Nags – N-acetylglutamate synthase, mitochondrial in Mus musculus [Q8R4H7]

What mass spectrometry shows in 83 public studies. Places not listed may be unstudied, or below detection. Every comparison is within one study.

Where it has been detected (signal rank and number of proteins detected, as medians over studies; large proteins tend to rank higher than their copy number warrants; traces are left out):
- hepatocytes [no. 1300 of 4900 (4 studies, 950 to 1500)]
- liver [no. 1600 of 5100 (73 studies, middle half 1400 to 1800)]
- primary hepatocytes [no. 2400 of 4900 (2 studies, 1700 to 3100)]
- muscle [no. 2200 of 3500 (1 study)]
- jejunum [no. 4200 of 7600 (2 studies, 3400 to 5000)]
- kidney [no. 5600 of 11000 (1 study)]

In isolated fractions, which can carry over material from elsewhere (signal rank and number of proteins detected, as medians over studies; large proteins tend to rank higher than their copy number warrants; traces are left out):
- liver, cytoplasm [no. 1400 of 6600 (1 study)]

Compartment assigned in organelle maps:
- mitochondrion [liver]

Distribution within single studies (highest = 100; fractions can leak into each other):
- liver 100, kidney 14, brain 12

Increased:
- differentiated enterocyte-like state (Wnt inhibition with IWP-2) vs crypt-like state (Wnt stimulation with CHIR99021), in mini-gut organoids grown from mouse Lgr5+ intestinal stem cells in Matrigel: 2-fold (n=3)
- Slc6a6 (TauT) knockout vs wild type, in Lin-negative leukemia stem cells sorted from spleens of leukemic mice: 2-fold (n=5)
- NPLC0393 vs no NPLC0393, both with CCl4, in liver of male C57BL/6 mice: 1.3-fold (n=3)
- 4 weeks vs 1 week of age, in liver of C57BL/6J mice: 3.1-fold (n=10)
- p62 T352A knock-in vs p62 wild type, both with hepatocyte Atg7 knockout, in cytoplasmic fraction of livers from 3-month-old C57BL/6 mice: 3.6-fold
- long-acting glucagon analogue vs vehicle, chow diet, in liver of mice: 1.6-fold (n=4)
- 24 h 2D culture of primary hepatocytes vs whole liver, in primary hepatocytes isolated from liver of adult male C57BL/6NTac mice and 2D-cultured vs liver of adult male C57BL/6NTac mice: 1.8-fold (n=8)

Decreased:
- DEN-induced tumor vs nontumor tissue of DEN-treated mice, in mitochondria isolated from liver of adult C3H/HeJ mice: 1.7-fold (n=9)
- hepatocyte-specific HyD-LIR-Venus expression (Alb-Cre) vs HyD-LIR flox/flox control without Cre, in livers of 5-week-old HyD-LIR flox/flox mice: 1.6-fold
- Apc/Smad4 intestinal cancer cachexia vs wild-type littermates, females, in liver of C57BL/6N-background mice: 1.4-fold (n=2)
- Apc/Smad4 intestinal cancer cachexia vs wild-type littermates, males, in liver of C57BL/6N-background mice: 2.1-fold (n=2)
- CDAHFD vs regular chow, in liver of mice: 1.5-fold (n=6)
- advanced NASH (fibrotic) vs normal, in liver of mice: 2.4-fold (n=8)
- hepatocyte-specific Atg7 knockout vs control, in cytoplasmic fraction of livers from 3-month-old C57BL/6 mice: 2.4-fold
- hepatocyte Atg7 knockout with p62 S351A vs control, in cytoplasmic fraction of livers from 3-month-old C57BL/6 mice: 1.6-fold
- high-fat diet vs normal chow diet, in liver of mice: 1.7-fold (n=8)

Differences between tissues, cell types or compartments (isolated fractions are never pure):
- kidney vs liver, in Mus musculus mitochondria: 35-fold lower (n=5)
- kidney vs liver, ZT4, in Mus musculus nuclear extract: quantified only in Liver ZT4 (n=3)
- kidney vs liver, ZT7, in Mus musculus nuclear extract: quantified only in Liver ZT7 (n=3)
- kidney vs liver, ZT10, in Mus musculus nuclear extract: quantified only in Liver ZT10 (n=3)
- lobule layer 8 vs lobule layer 1, in hepatocytes sorted by CD73 and E-cadherin from mouse liver: 1.7-fold higher (n=5)
- liver vs brain, in Mus musculus: 8.2-fold higher (n=2)
- lung vs liver, ZT7, in Mus musculus nuclear extract: quantified only in Liver ZT7 (n=3)
- lung vs liver, ZT10, in Mus musculus nuclear extract: quantified only in Liver ZT10 (n=3)